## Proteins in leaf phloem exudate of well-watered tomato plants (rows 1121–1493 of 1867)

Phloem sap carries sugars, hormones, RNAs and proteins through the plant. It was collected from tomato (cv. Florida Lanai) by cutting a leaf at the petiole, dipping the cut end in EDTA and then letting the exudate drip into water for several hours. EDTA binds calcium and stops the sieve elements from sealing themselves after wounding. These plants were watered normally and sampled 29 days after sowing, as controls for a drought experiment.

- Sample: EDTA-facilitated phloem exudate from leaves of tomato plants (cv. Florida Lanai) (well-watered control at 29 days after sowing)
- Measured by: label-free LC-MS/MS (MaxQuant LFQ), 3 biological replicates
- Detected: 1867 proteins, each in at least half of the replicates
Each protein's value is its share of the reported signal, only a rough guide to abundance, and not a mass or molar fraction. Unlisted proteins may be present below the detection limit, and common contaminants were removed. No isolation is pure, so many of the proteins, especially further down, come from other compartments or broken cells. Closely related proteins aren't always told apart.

ribulose-phosphate 3-epimerase (LOC101264109): 77 ppm, detected in 2 of 3; IU_nuc_hydro domain-containing protein (LOC101262693): 77 ppm; AMP-binding domain-containing protein (A0A3Q7HWQ1): 77 ppm; Actin-52 (Q96484): 77 ppm; RmlD_sub_bind domain-containing protein (LOC101249670): 77 ppm; tRNA-synt_1e domain-containing protein (A0A3Q7GDD1): 77 ppm; Uncharacterized protein (A0A3Q7HV28): 77 ppm; Protein SIEVE ELEMENT OCCLUSION B-like (LOC101249174): 77 ppm; Thiamine thiazole synthase, chloroplastic (LOC101257192): 76 ppm; Coatomer subunit beta (LOC101248531): 76 ppm; Phenylalanine ammonia-lyase (PAL5): 76 ppm; Vesicle-fusing ATPase (A0A3Q7FAZ1): 76 ppm; 4-alpha-glucanotransferase (A0A3Q7FGD6): 76 ppm; Protein TIC 40, chloroplastic (LOC101251351): 76 ppm; UDP-glucose 6-dehydrogenase (LOC101263958): 76 ppm; Poor homologous synapsis 1 PH domain-containing protein (A0A3Q7H8U7): 75 ppm, detected in 2 of 3; Triose-phosphate isomerase (LOC101253902): 75 ppm; Large ribosomal subunit protein uL5c (LOC101250331): 75 ppm; Photosystem I reaction center subunit V, chloroplastic (LOC101263732): 75 ppm; Mg-protoporphyrin IX chelatase (LOC101255435): 75 ppm; Succinate dehydrogenase subunit 5, mitochondrial (A0A3Q7GAH8): 75 ppm; AAI domain-containing protein (A0A3Q7J0W1): 75 ppm, detected in 2 of 3; Peptidyl-prolyl cis-trans isomerase (LOC101245005): 75 ppm; WPP domain-containing protein (LOC101248044): 75 ppm; Coatomer subunit alpha (LOC101264027): 75 ppm; Abhydrolase_3 domain-containing protein (LOC101244417): 75 ppm; Uncharacterized protein (A0A3Q7GAZ9): 75 ppm; Tr-type G domain-containing protein (LOC101256915): 75 ppm.
Phospho-2-dehydro-3-deoxyheptonate aldolase 2, chloroplastic (P37216): 74 ppm; Extracellular ribonuclease LE (rnale): 74 ppm; Double-stranded DNA-binding protein (LOC101265990): 74 ppm; NAC-A/B domain-containing protein (A0A3Q7FMF3): 74 ppm; Probable 6-phosphogluconolactonase (LOC101264118): 73 ppm; PP28 domain-containing protein (LOC101250571): 73 ppm, detected in 2 of 3; Myricetin 7/4'-O-methyltransferase 2 (A0A3Q7IC52): 73 ppm; EF-hand domain-containing protein (LOC101251680): 73 ppm; PKS_KS domain-containing protein (LOC101264039): 73 ppm; Remorin 2 (rem-2): 73 ppm; CMP/dCMP-type deaminase domain-containing protein (A0A3Q7EMN1): 73 ppm; Fe2OG dioxygenase domain-containing protein (A0A3Q7FD98): 72 ppm, detected in 2 of 3; Non-specific lipid-transfer protein (LOC101257400): 72 ppm; Ferredoxin--nitrite reductase, chloroplastic (nii1): 72 ppm; Histone H2B (A0A3Q7H022): 72 ppm; glutamine--tRNA ligase (LOC101251979): 72 ppm; Uncharacterized protein (LOC101249214): 72 ppm; Uncharacterized protein (A0A3Q7GC79): 71 ppm; Eukaryotic translation initiation factor 3 subunit D (LOC101252350): 71 ppm; Uncharacterized protein (PIP2): 71 ppm; Uncharacterized protein (LOC101249506): 71 ppm; Snakin-2 (Sn2): 70 ppm; Epimerase domain-containing protein (A0A3Q7JQI8): 70 ppm; Carboxypeptidase (A0A3Q7H1H4): 70 ppm; ACT domain-containing protein ACR (LOC101249904): 70 ppm; Probable glutathione S-transferase (A0A3Q7I0A1): 70 ppm; Chalcone-flavonone isomerase family protein (A0A3Q7HGE4): 69 ppm, detected in 2 of 3; Proteasome subunit alpha type (LOC101266742): 69 ppm.
ATP-dependent Clp protease proteolytic subunit (LOC101256043): 69 ppm; Peptidylprolyl isomerase (FKBP16-3): 69 ppm; PAP_fibrillin domain-containing protein (LOC101266439): 69 ppm; EF-hand domain-containing protein (A0A3Q7FKS8): 69 ppm; UDP-glycosyltransferases domain-containing protein (A0A3Q7GG74): 69 ppm; ADP/ATP translocase (K4AU58): 68 ppm; NADP-dependent oxidoreductase domain-containing protein (A0A3Q7I7T0): 68 ppm; Catalase (A0A3Q7GBW7): 68 ppm; adenylate kinase (A0A3Q7GWK3): 68 ppm; Sulfurtransferase (MST1): 68 ppm; Ubiquitin carboxyl-terminal hydrolase (LOC101251658): 67 ppm; HMA domain-containing protein (A0A3Q7ER36): 67 ppm; Peptidyl-prolyl cis-trans isomerase (LOC101251734): 67 ppm; Clp R domain-containing protein (LOC101260161): 67 ppm; FtsH-like protein (A0A3Q7H3V2): 67 ppm; Chalcone-flavonone isomerase family protein (A0A3Q7GBV2): 67 ppm; Strictosidine synthase conserved region domain-containing protein (A0A3Q7FSK9): 67 ppm; NADH-cytochrome b5 reductase (LOC101262269): 67 ppm; Small ribosomal subunit protein bS18c (rps18): 67 ppm; Ribosomal protein L19 (LOC101261236): 67 ppm; EF-hand domain-containing protein (LOC101263533): 67 ppm; 40S ribosomal protein S6 (LOC101258840): 67 ppm, detected in 2 of 3; Peptidase_S8 domain-containing protein (A0A3Q7FHC0): 67 ppm; Lactoylglutathione lyase (LOC101259466): 67 ppm; Hydrolase_4 domain-containing protein (LOC101266812): 67 ppm; V-type proton ATPase subunit E (A0A3Q7HKZ6): 66 ppm; IGPS domain-containing protein (A0A3Q7GED7): 66 ppm; Uncharacterized protein (A0A3Q7J601): 66 ppm.
Prefoldin subunit 2 (LOC101246254): 66 ppm; HIT domain-containing protein (LOC101259703): 66 ppm; phosphoserine phosphatase (LOC101264434): 66 ppm; Uncharacterized protein (A0A3Q7EXR1): 66 ppm; Pyruvate dehydrogenase E1 component subunit beta (LOC101268205): 65 ppm; Dolichyl-diphosphooligosaccharide--protein glycosyltransferase 48 kDa subunit (A0A3Q7EUP1): 65 ppm; Argininosuccinate synthase (ASS): 65 ppm; Thylakoid lumenal 17.4 kDa protein, chloroplastic (A0A3Q7FKK5): 65 ppm; Pathogen-related protein (LOC101261491): 64 ppm; Cytochrome b5 heme-binding domain-containing protein (LOC101257772): 64 ppm, detected in 2 of 3; Small ribosomal subunit protein uS5c (A0A3Q7F3S5): 64 ppm; TOG domain-containing protein (LOC101253115): 63 ppm; NADH dehydrogenase subunit 9 (nad9): 63 ppm; Heat shock 70 kDa protein, mitochondrial (LOC101244620): 63 ppm; Chlorophyll a-b binding protein 7, chloroplastic (CAB7): 63 ppm, detected in 2 of 3; CAAD domain-containing protein (LOC101248140): 63 ppm; Endoglucanase (Cel1): 63 ppm, detected in 2 of 3; Thioredoxin domain-containing protein (LOC101251929): 63 ppm; 40S ribosomal protein S8 (LOC101264059): 63 ppm; Aspartate aminotransferase (LOC101244094): 63 ppm; NTP_transferase domain-containing protein (A0A3Q7FQ28): 63 ppm; ATP-dependent Clp protease proteolytic subunit (clpP2): 63 ppm; Glycosyltransferase (LOC101251579): 63 ppm; Uncharacterized protein (LOC101256280): 62 ppm; Ubiquitin-ribosomal protein eS31 fusion protein (UBI3): 62 ppm, detected in 2 of 3; RRM domain-containing protein (A0A3Q7HFB7): 62 ppm; Uncharacterized protein (A0A3Q7HH85): 62 ppm; Peptidase A1 domain-containing protein (LOC101253826): 62 ppm.
Uncharacterized protein (A0A3Q7I4X2): 62 ppm; Photosystem II reaction center Psb28 protein (LOC101245880): 62 ppm; 3-desoxy-D-manno octulosonic acid-8-phosphate synthase (kdsA): 62 ppm; Riboflavin synthase (A0A3Q7HFI3): 62 ppm; Large ribosomal subunit protein uL4c (LOC101254712): 61 ppm, detected in 2 of 3; Alba domain-containing protein (A0A3Q7GX02): 61 ppm; Eukaryotic translation initiation factor 3 subunit L (A0A3Q7IL38): 61 ppm; Superoxide dismutase [Cu-Zn], chloroplastic (SODCP.2): 61 ppm; Small ribosomal subunit protein uS4c (rps4): 61 ppm; PI31_Prot_N domain-containing protein (A0A3Q7HXZ5): 61 ppm; Thioredoxin-like_fold domain-containing protein (A0A3Q7GXS6): 61 ppm; allene-oxide cyclase (aoc): 61 ppm; Phosphoserine aminotransferase (A0A3Q7F688): 61 ppm; Clp R domain-containing protein (LOC101254583): 61 ppm; peptidylprolyl isomerase (A0A3Q7F898): 61 ppm, detected in 2 of 3; Uncharacterized protein (LOC101258515): 61 ppm; SLH domain-containing protein (LOC101254456): 60 ppm; K Homology domain-containing protein (A0A3Q7EN49): 60 ppm; Uncharacterized protein (LOC101255164): 60 ppm, detected in 2 of 3; Xyloglucan endotransglucosylase/hydrolase (XTH6): 60 ppm; Methyltransferase (LOC101261439): 60 ppm; Ubiquitin-like domain-containing protein (A0A3Q7H3T8): 60 ppm; Voltage-dependent anion-selective channel protein (LOC101260681): 60 ppm; Auxin repressed/dormancy associated protein (LOC101258429): 60 ppm, detected in 2 of 3; DnaJ-like protein (Q9M7M2): 60 ppm; Prefoldin subunit 1 (LOC101266140): 59 ppm; Inositol-1-monophosphatase (A0A3Q7F153): 59 ppm; Ribulose-phosphate 3-epimerase (LOC101262009): 59 ppm.
Uncharacterized protein (LOC101267704): 59 ppm; Thylakoid lumenal protein TL20.3, chloroplastic (A0A3Q7HV46): 59 ppm; RIBOSOMAL_L9 domain-containing protein (LOC101262888): 59 ppm; UDP-glucose 4,6-dehydratase (A0A3Q7IBT3): 59 ppm; NAD(P)-bd_dom domain-containing protein (A0A3Q7F713): 59 ppm; NADH dehydrogenase [ubiquinone] iron-sulfur protein 8 (K4B3H5): 58 ppm; Arf-GAP domain-containing protein (LOC101244022): 58 ppm, detected in 2 of 3; Aminotran_1_2 domain-containing protein (LOC101265236): 58 ppm; 1-aminocyclopropane-1-carboxylate oxidase (LE-ACO4): 58 ppm; inorganic diphosphatase (LOC101249338): 58 ppm; Uroporphyrinogen decarboxylase (LOC101260578): 58 ppm; Lipoxygenase (A0A3Q7EN15): 58 ppm; NADH dehydrogenase [ubiquinone] flavoprotein 1, mitochondrial (LOC101268050): 57 ppm; TOG domain-containing protein (LOC101246338): 57 ppm; Ornithine carbamoyltransferase (OTC): 57 ppm; Harpin binding protein 1 (HrBP1): 57 ppm; Pectin acetylesterase (LOC101257588): 57 ppm, detected in 2 of 3; AGO1A (AGO1-1): 57 ppm; Polyphenol oxidase D, chloroplastic (Q08306): 57 ppm, detected in 2 of 3; ATP-dependent Clp protease proteolytic subunit (clpP): 57 ppm; phosphoribosylformylglycinamidine cyclo-ligase (LOC101246417): 56 ppm; Small ribosomal subunit protein bS1c (LOC101247851): 56 ppm; 2-C-methyl-D-erythritol 2,4-cyclodiphosphate synthase (ISPF): 56 ppm; E2 ubiquitin-conjugating enzyme (LeUBC1): 56 ppm; Acyl-coenzyme A oxidase (Acx1A): 56 ppm; Methyltransferase (LOC104649397): 56 ppm; Serine hydroxymethyltransferase (LOC101264818): 55 ppm; Pyrrolidone-carboxylate peptidase (LOC101258789): 55 ppm.
Glycoalkaloid metabolism 1 (GAME1): 55 ppm; Adenosylhomocysteinase (A0A3Q7J4F0): 55 ppm; Uncharacterized protein (LOC101267106): 55 ppm; Glycine cleavage system H protein (LOC101258615): 55 ppm; RRM domain-containing protein (A0A3Q7J5F6): 55 ppm; Fumarylacetoacetase (LOC101254443): 54 ppm; PRISE-like Rossmann-fold domain-containing protein (LOC101259882): 54 ppm; GDP-mannose pyrophosphorylase (GMP): 54 ppm; 40S ribosomal protein S8 (A0A3Q7H4R7): 54 ppm; Uncharacterized protein (LOC101267677): 54 ppm; GFO_IDH_MocA domain-containing protein (LOC101260931): 54 ppm; Oxalate--CoA ligase (LOC101251259): 54 ppm; Thioredoxin domain-containing protein (LOC101246719): 54 ppm, detected in 2 of 3; Glutathione peroxidase (A0A3Q7JAZ2): 53 ppm; Protein transport protein Sec24-like At3g07100 (A0A3Q7F833): 53 ppm; Osmotin-like protein NP24-I (NP24-I/TPM-1): 53 ppm, detected in 2 of 3; Uncharacterized protein (DHAR2): 53 ppm, detected in 2 of 3; Glutaredoxin domain-containing protein (A0A3Q7F828): 53 ppm; glycerol kinase (LOC101259139): 53 ppm; Translocon-associated protein subunit beta (A0A3Q7G0J8): 53 ppm; Plasma membrane ATPase 1 (LHA1): 53 ppm; 40S ribosomal protein S8 (LOC101256398): 53 ppm; sulfate adenylyltransferase (A0A3Q7G0X6): 53 ppm; Dynein light chain (LOC101257805): 53 ppm; Phosphomannomutase (PMM): 53 ppm; Uncharacterized protein (A0A3Q7FP33): 53 ppm; O-fucosyltransferase family protein (LOC101263823): 53 ppm, detected in 2 of 3; Eukaryotic translation initiation factor 3 subunit E (LOC101265974): 53 ppm.
D-cysteine desulfhydrase (LOC100191113): 53 ppm, detected in 2 of 3; V-SNARE domain-containing protein (LOC101266321): 52 ppm; RAD23 protein (rad23): 52 ppm; Protein TIC110, chloroplastic (LOC101267641): 52 ppm; Uncharacterized protein (A0A3Q7H399): 52 ppm; Ribos_L4_asso_C domain-containing protein (A0A3Q7IMU3): 52 ppm; CN hydrolase domain-containing protein (LOC101267567): 52 ppm; Uncharacterized protein (A0A3Q7GJG8): 52 ppm; Inosine-5-monophosphate dehydrogenase (LOC101266279): 52 ppm; RRM domain-containing protein (A0A3Q7EQL2): 52 ppm; Voltage-dependent anion-selective channel protein (LOC101254065): 52 ppm; Ketoreductase domain-containing protein (A0A3Q7HU54): 52 ppm, detected in 2 of 3; Uncharacterized protein (LOC101255117): 52 ppm, detected in 2 of 3; Phos_pyr_kin domain-containing protein (A0A3Q7FCA0): 51 ppm; PKS_ER domain-containing protein (LOC101250123): 51 ppm; Aminotran_1_2 domain-containing protein (LOC101251438): 51 ppm; Nascent polypeptide-associated complex subunit alpha-like UBA domain-containing protein (LOC101268083): 51 ppm; Small ribosomal subunit protein uS8c (rps8): 51 ppm; TPR_REGION domain-containing protein (LOC101266422): 51 ppm, detected in 2 of 3; Peptidylprolyl isomerase (A0A3Q7GCN2): 51 ppm; Bet_v_1 domain-containing protein (LOC101254279): 51 ppm, detected in 2 of 3; LysM domain-containing protein (LOC101253732): 51 ppm, detected in 2 of 3; Senescence domain-containing protein (LOC101263355): 50 ppm; Fibrillarin (LOC101261490): 50 ppm; Reticulon-like protein (LOC101260015): 50 ppm; NADPH--cytochrome P450 reductase (A0A3Q7G913): 50 ppm; L51_S25_CI-B8 domain-containing protein (LOC101252593): 50 ppm; AAI domain-containing protein (A0A3Q7GNX7): 50 ppm, detected in 2 of 3.
Dihydrolipoamide acetyltransferase component of pyruvate dehydrogenase complex (LOC101257033): 50 ppm, detected in 2 of 3; Uroporphyrinogen decarboxylase (LOC101250511): 50 ppm; Pectinesterase (LOC101260941): 50 ppm; Usp domain-containing protein (A0A3Q7HHC0): 50 ppm; Peroxidase (A0A3Q7JDV8): 50 ppm; MI domain-containing protein (A0A3Q7H3K1): 50 ppm; Fe2OG dioxygenase domain-containing protein (A0A3Q7GZP1): 50 ppm, detected in 2 of 3; Uncharacterized protein (A0A3Q7IM48): 50 ppm; Branched-chain-amino-acid aminotransferase (LOC101245812): 50 ppm; Wound-induced protein WIN2 (A0A3Q7EMC4): 50 ppm, detected in 2 of 3; Peptidase_S8 domain-containing protein (LOC101250292): 50 ppm; PsbP domain-containing protein (LOC101243638): 49 ppm; Carotenoid cleavage dioxygenase 1B (CCD1B): 49 ppm; ABC transporter domain-containing protein (A0A3Q7I185): 49 ppm; Cytochrome b5 heme-binding domain-containing protein (LOC101261457): 49 ppm, detected in 2 of 3; Glycine-rich protein (A0A3Q7IA09): 49 ppm, detected in 2 of 3; Protein transport protein SEC23 (LOC101255494): 49 ppm; Dihydrolipoamide acetyltransferase component of pyruvate dehydrogenase complex (A0A3Q7IT31): 49 ppm; Methyltransf_2 domain-containing protein (LOC101260288): 49 ppm; PB1 domain-containing protein (LOC101252825): 48 ppm; Proton pump-interactor 1 (LOC101256399): 48 ppm; RNA helicase (A0A3Q7FK90): 48 ppm; Uncharacterized protein (LOC101258335): 47 ppm; peptidylprolyl isomerase (A0A3Q7H040): 47 ppm; RRM domain-containing protein (A0A3Q7I9D6): 47 ppm; Actinidain (A0A3Q7ETP6): 47 ppm; 60S ribosomal protein L35a (A0A3Q7GP42): 47 ppm, detected in 2 of 3; Alkaline/neutral invertase (LOC101252138): 47 ppm.
Chitin-binding type-1 domain-containing protein (LOC101256086): 46 ppm, detected in 2 of 3; BSD domain-containing protein (A0A3Q7I6U8): 46 ppm; DUF3700 domain-containing protein (LOC101246306): 46 ppm; Cell wall hydroxyproline-rich glycoprotein (A0A3Q7J2M6): 46 ppm, detected in 2 of 3; Peptidyl-prolyl cis-trans isomerase (LOC101268431): 46 ppm; Succinate dehydrogenase subunit 6, mitochondrial (LOC101262925): 46 ppm; RBR-type E3 ubiquitin transferase (A0A3Q7H2J3): 46 ppm; LRRNT_2 domain-containing protein (A0A3Q7GKY7): 46 ppm; G-patch domain-containing protein (A0A3Q7H6T8): 46 ppm; Oxysterol-binding protein (LOC101262763): 45 ppm, detected in 2 of 3; Glucose-6-phosphate 1-dehydrogenase (LOC101253589): 45 ppm; Localized to the inner membrane of the chloroplast (LOC101249717): 45 ppm; Subtilisin-like protease SBT1.6 (A0A3Q7EU46): 45 ppm; 40S ribosomal protein S7 (LOC101255184): 45 ppm; Imidazole glycerol phosphate synthase hisHF (LOC101268295): 45 ppm; Histone H1 (H1): 45 ppm, detected in 2 of 3; Glucan endo-1,3-beta-glucosidase B (Q01413): 45 ppm, detected in 2 of 3; Gamma-tocopherol methyltransferase (TMT): 45 ppm; Protein phosphatase 2C (DIG3): 45 ppm, detected in 2 of 3; Ultraviolet-B receptor UVR8 (A0A3Q7GJR0): 45 ppm; Uncharacterized protein (LOC101245117): 44 ppm; EF-hand domain-containing protein (LOC101244201): 44 ppm; acetylornithine transaminase (A0A3Q7HTC1): 44 ppm, detected in 2 of 3; Purple acid phosphatase (LOC101261339): 44 ppm, detected in 2 of 3; Trafficking protein particle complex subunit (A0A3Q7J5R2): 44 ppm; 60S ribosomal protein L44 (A0A3Q7H1I0): 44 ppm; Wound-induced proteinase inhibitor 1 (LOC101247257): 44 ppm; Uncharacterized protein (A0A3Q7ELU4): 44 ppm, detected in 2 of 3.
Aminotran_1_2 domain-containing protein (A0A3Q7FTI8): 44 ppm; Uncharacterized protein (LOC101255433): 43 ppm; Phospholipase/carboxylesterase/thioesterase domain-containing protein (A0A3Q7IRV2): 43 ppm; VWFA domain-containing protein (LOC101263071): 43 ppm; Uncharacterized protein (A0A3Q7HFK3): 43 ppm, detected in 2 of 3; ATP-dependent 6-phosphofructokinase (PFK): 43 ppm, detected in 2 of 3; Peroxidase (A0A3Q7FU03): 43 ppm, detected in 2 of 3; TIP120 domain-containing protein (A0A3Q7F9Q3): 43 ppm; Thioredoxin domain-containing protein (LOC101246589): 43 ppm; Dipeptide epimerase (LOC101248467): 43 ppm; Gamma aminobutyrate transaminase 2 (GABA-TP2): 43 ppm; Uncharacterized protein (A0A3Q7JDN9): 42 ppm; Uncharacterized protein (A0A3Q7FNZ8): 42 ppm; Ribosomal protein (LOC101256124): 42 ppm; malate dehydrogenase (A0A3Q7J519): 42 ppm; Major facilitator superfamily (MFS) profile domain-containing protein (A0A3Q7ES72): 42 ppm; Uncharacterized protein (LOC101259966): 42 ppm; Beta-D-xylosidase (SlArf): 42 ppm; 14_3_3 domain-containing protein (LOC101255667): 42 ppm; Iso_dh domain-containing protein (A0A3Q7JDJ8): 42 ppm; AB hydrolase-1 domain-containing protein (LOC101249860): 42 ppm; Glutathione S-transferase (LOC101264661): 42 ppm, detected in 2 of 3; MHD domain-containing protein (LOC101252774): 42 ppm; Uncharacterized protein (LOC101255157): 42 ppm; Plastid-dividing ring protein (FtsZ1): 42 ppm; 40S ribosomal protein S18 (LOC101266399): 41 ppm, detected in 2 of 3; X8 domain-containing protein (LOC101246556): 41 ppm; Pyruvate dehydrogenase E1 component subunit beta (A0A3Q7FQ43): 41 ppm, detected in 2 of 3.
Uncharacterized protein (LOC101262088): 41 ppm; Peroxidase (A0A3Q7IUE2): 41 ppm; glucan endo-1,3-beta-D-glucosidase (A0A3Q7FXM7): 41 ppm; Glyceraldehyde-3-phosphate dehydrogenase (LOC101253541): 41 ppm, detected in 2 of 3; Pyruvate kinase (A0A3Q7G2Q9): 41 ppm, detected in 2 of 3; Purple acid phosphatase (A0A3Q7JSD6): 41 ppm, detected in 2 of 3; C2 domain-containing protein (LOC101259408): 41 ppm; FAD-binding FR-type domain-containing protein (LOC101262213): 40 ppm; RuBisCO large subunit-binding protein subunit beta, chloroplastic (A0A3Q7FWZ9): 40 ppm; EF-hand domain-containing protein (LOC101259138): 40 ppm, detected in 2 of 3; KOW domain-containing protein (LOC101246988): 40 ppm; Uncharacterized protein (LOC101262369): 40 ppm, detected in 2 of 3; Small ribosomal subunit protein bS20c (LOC101261139): 40 ppm, detected in 2 of 3; Large ribosomal subunit protein uL14c (rpl14): 40 ppm; Glycosyltransferase (A0A3Q7F289): 40 ppm; MI domain-containing protein (LOC101265205): 40 ppm, detected in 2 of 3; Uncharacterized protein (ACAT2): 40 ppm; DUF1681 domain-containing protein (A0A3Q7I4U9): 40 ppm; Enhancer of mRNA-decapping protein 4 WD40 repeat region domain-containing protein (LOC101268011): 39 ppm, detected in 2 of 3; Uncharacterized protein (LOC101259868): 39 ppm; Large ribosomal subunit protein uL22c (rpl22): 39 ppm; Pre-pro-cysteine proteinase (A0A3Q7GB74): 39 ppm; 4-diphosphocytidyl-2-C-methyl-D-erythritol kinase, chloroplastic/chromoplastic (ISPE): 39 ppm; SOR_SNZ domain-containing protein (LOC101251664): 39 ppm; DUF642 domain-containing protein (LOC101268115): 39 ppm, detected in 2 of 3; Tripeptidyl-peptidase II galactose-binding domain-containing protein (A0A3Q7FHB5): 39 ppm, detected in 2 of 3; EF-hand domain-containing protein (LOC101245749): 39 ppm; Calcium-binding EF hand family protein (A0A3Q7GB54): 39 ppm.
UDP-glucose:sterol glucosyltransferase SGT1 (A0A3Q7HJ64): 39 ppm; Protein SELF PRUNING 5G (SP5G): 38 ppm, detected in 2 of 3; N-acetyltransferase domain-containing protein (A0A3Q7EMQ4): 38 ppm; DLH domain-containing protein (LOC101261451): 38 ppm, detected in 2 of 3; SOR_SNZ domain-containing protein (LOC101257782): 38 ppm; Bet_v_1 domain-containing protein (A0A3Q7GMC6): 38 ppm, detected in 2 of 3; PPM-type phosphatase domain-containing protein (LOC101250368): 38 ppm, detected in 2 of 3; t-SNARE coiled-coil homology domain-containing protein (A0A3Q7HR57): 38 ppm, detected in 2 of 3; Uncharacterized protein (A0A3Q7IQY4): 38 ppm; Cytochrome P450 (LOC101263999): 37 ppm; Inositol-tetrakisphosphate 1-kinase (LOC101262819): 37 ppm; G3BP-like protein (A0A3Q7H528): 37 ppm; MBD domain-containing protein (K4CBT6): 37 ppm; Phospholipase A-2-activating protein (LOC101264260): 37 ppm; B12D protein (LOC101260417): 37 ppm; AP-1 complex subunit gamma (LOC101256586): 37 ppm; ABC transporter F family member 4 (ABCF4): 37 ppm; Carbohydrate-binding-like fold protein (A0A097PPL4): 37 ppm; 40S ribosomal protein S19 (LOC101268656): 37 ppm, detected in 2 of 3; Apyrase (LOC101250072): 37 ppm; Ubiquitin-like domain-containing protein (A0A3Q7GLH8): 37 ppm; Mitogen-activated protein kinase (MAPK4-2): 37 ppm; Protein SPIRAL1-like 1 (LOC101258583): 37 ppm, detected in 2 of 3; Peptidylprolyl isomerase (A0A3Q7G9S2): 36 ppm, detected in 2 of 3; HPt domain-containing protein (LOC101244413): 36 ppm; Eukaryotic translation initiation factor 3 subunit J (LOC101255357): 36 ppm; Dicarboxylate transporter 2.1, chloroplastic (A0A3Q7ERA2): 36 ppm; Uncharacterized protein (LOC101251044): 36 ppm.
Serine/threonine-protein phosphatase 2A 55 kDa regulatory subunit B (A0A3Q7GXX5): 36 ppm; Red chlorophyll catabolite reductase (rccr): 36 ppm; Non-specific phospholipase C2 (LOC101259566): 36 ppm; Serine/threonine-protein phosphatase 6 regulatory subunit 3-like (LOC101260507): 36 ppm; ABC-type xenobiotic transporter (ABCC1): 36 ppm, detected in 2 of 3; EGF_CA domain-containing protein (A0A3Q7ERU3): 36 ppm; Importin N-terminal domain-containing protein (LOC101258299): 36 ppm; Protein EXORDIUM-like 2 (A0A3Q7FB87): 35 ppm, detected in 2 of 3; EF-hand domain-containing protein (A0A3Q7EVQ8): 35 ppm, detected in 2 of 3.